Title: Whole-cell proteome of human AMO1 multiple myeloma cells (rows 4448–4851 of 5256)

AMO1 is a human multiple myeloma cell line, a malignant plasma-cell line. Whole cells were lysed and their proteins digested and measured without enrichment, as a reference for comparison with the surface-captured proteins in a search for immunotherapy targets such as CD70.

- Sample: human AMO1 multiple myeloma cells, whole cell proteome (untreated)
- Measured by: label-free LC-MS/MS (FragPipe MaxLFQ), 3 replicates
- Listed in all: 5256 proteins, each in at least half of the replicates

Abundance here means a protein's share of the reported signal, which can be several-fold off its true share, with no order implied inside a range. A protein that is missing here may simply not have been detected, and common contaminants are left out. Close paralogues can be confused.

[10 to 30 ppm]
- ABCB1
- ABCB10
- ABRAXAS2
- ADAM17
- ADARB1
- AGAP3
- AKAP10
- ALG1
- ALG13
- ANAPC5
- ANKMY2
- ANKRD12
- ANKRD17
- AP1AR
- ARFGEF1
- ARHGAP27
- ARHGEF11
- ARID4B
- ARL6
- ASF1B
- ASPSCR1
- ATF7IP
- ATG101
- ATG13
- ATP2B1
- ATP6V0C
- ATXN1
- ATXN7L3B
- B3GLCT
- B4GALT1
- BCAP29
- BCAR1
- BCL7C
- BCL9
- BCR
- BDH2
- BICD1
- BNIP3L
- BOLA1
- BOLA3
- BRAF
- BRD9
- BTN3A2
- C1orf50
- C2CD2L
- C3
- C4A
- CAMSAP2
- CASC3
- CC2D1B
- CCDC134
- CCNL1
- CCNY
- CDC123
- CDK4
- CDKN2AIPNL
- CENPK
- CEP43
- CFAP36
- CHAF1A
- CHAF1B
- CHM
- CHRAC1
- CIAO3
- CIR1
- CKMT1A
- CLDND1
- CLEC2B
- CNNM4
- CNOT4
- CNPY4
- CNST
- COA1
- COBLL1
- CRBN
- CRTC1
- CRYBG3
- CTBS
- CXXC1
- D2HGDH
- DAGLB
- DDHD1
- DDT
- DDX28
- DENND11
- DENND1B
- DERL2
- DGCR8
- DHRS11
- DHTKD1
- DIS3L
- DMAP1
- DMXL1
- DNAJB14
- DOCK9
- DPF3
- DPH5
- DPY19L1
- EDEM1
- EDEM2
- EEF1AKMT2
- EFR3A
- EIF2AK3
- ELP4
- ENOSF1
- EP400
- EPB41L1
- EXOC1
- EXOC3
- EXOC5
- EXOC7
- EXOC8
- EXOSC1
- FADS1
- FAM98C
- FAR1
- FHIP2A
- FOXO1
- FRA10AC1
- FUCA2
- GALE
- GALT
- GATB
- GCFC2
- GGA3
- GGACT
- GMIP
- GOLGA5
- GPN3
- GPX7
- GTF2H4
- GTF3C6
- GUF1
- HAUS3
- HAUS6
- HDAC4
- HDHD3
- HECTD1
- HEMK2
- HERC4
- HID1
- HIKESHI
- HTT
- IAH1
- IFT27
- IL27RA
- IL6ST
- ILK
- ING3
- INPP5B
- INTS12
- INTS15
- INTS5
- IRF2BPL
- ITFG1
- ITGB2
- ITPK1
- ITPR1
- JAK3
- JUND
- KANK1
- KANSL1
- KAT8
- KDM6A
- KHDC4
- KIF21B
- KIF3A
- KLF12
- KMT2A
- KMT2B
- KMT2D
- KYAT1
- LARP1B
- LAT
- LEF1
- LENG1
- LENG9
- LGALSL
- LMTK2
- LRCH1
- LRRC14B
- LRRC8D
- LUZP1
- LYPLAL1
- MAGEA1
- MAN1A2
- MAN1B1
- MAP2K7
- MAPT
- MARF1
- MAU2
- MAX
- MCM3AP
- MED12
- MED13
- MED26
- METTL13
- MGA
- MMTAG2
- MORC3
- MPV17
- MRFAP1
- MRNIP
- MRPS12
- MTMR14
- MUL1
- N4BP2
- NAA16
- NAA30
- NAA38
- NADSYN1
- NAF1
- NCOA7
- NCOR2
- NECAP1
- NEK3
- NEPRO
- NFIC
- NFRKB
- NLRX1
- NME3
- NOL12
- NOPCHAP1
- NRDE2
- NSUN4
- NT5DC3
- NUB1
- NUDT16
- NUDT16L1
- NUMB
- NVL
- NXT1
- OARD1
- ORC4
- OSBPL3
- OTUD5
- OTUD7B
- PABIR1
- PBK
- PCBP3
- PCID2
- PDCD2L
- PDK2
- PDPK1
- PDSS2
- PFKFB2
- PHACTR1
- PHF8
- PHKA1
- PHKB
- PIK3C2A
- PIKFYVE
- PLEKHA2
- PLS1
- PMS2
- POFUT2
- POGK
- POGLUT2
- POLD3
- POLR1F
- POLR3D
- POLR3E
- POTEI
- PPIL2
- PPP1R9A
- PPP2R5C
- PPP2R5D
- PPP3CB
- PRDM2
- PRIM1
- PRKD3
- PTCD1
- PUS3
- PWWP2A
- PYCR3
- PYROXD1
- QPCTL
- RAB3IP
- RABGAP1L
- RAD1
- RAD54L2
- RALGPS2
- RAP1GAP2
- RAP2A
- RASA4
- RBFA
- RBM33
- RBM38
- RBMX2
- RCCD1
- RFK
- RIOK2
- RMND1
- RNF13
- RXRB
- SAGE1
- SAP130
- SARDH
- SBNO1
- SCRN1
- SDHAF4
- SEC14L1
- SELENOI
- SETD1A
- SETD2
- SIDT2
- SIRT1
- SIRT6
- SLC12A6
- SLC25A25
- SLC25A26
- SLC6A9
- SLC7A6OS
- SLC9A9
- SLMAP
- SMG1
- SNX17
- SNX30
- SPC24
- SPECC1L
- SRCAP
- SRR
- SSX2
- STARD3
- STING1
- TADA3
- TAF2
- TANK
- TAOK3
- TAPBPL
- TBC1D4
- TBP
- TCF12
- TCF20
- TCF25
- TCP11L1
- TDRD3
- TELO2
- TESC
- TFAP4
- TFCP2
- TGFBRAP1
- THTPA
- TIMM10B
- TIMM8B
- TLK2
- TLR7
- TMBIM1
- TMED8
- TMEM106B
- TMEM161A
- TMEM41B
- TMEM68
- TMEM87A
- TNIP1
- TOMM40L
- TOP3B
- TRAF6
- TRAFD1
- TRAPPC10
- TRAPPC2
- TRAPPC5
- TRIP6
- TRMT61B
- TRPM7
- TTC4
- TTC7A
- TTI2
- TUBGCP4
- TUT7
- TYMS
- UBE2B
- UBE2F
- UBR3
- UHRF2
- UNC13B
- USP4
- USP8
- UTP23
- UVRAG
- VEZF1
- VGLL4
- VPS37A
- VPS39
- VPS52
- VPS8
- WBP2
- WDR59
- WFS1
- ZC3H7A
- ZC3H7B
- ZFYVE19
- ZNF318
- ZNF330
- ZNF451
- ZNF512
- ZNF574
- ZNF644
- ZNF654
- ZNF687
- ZNF691
- ZSCAN26
- ZYX
- ZZEF1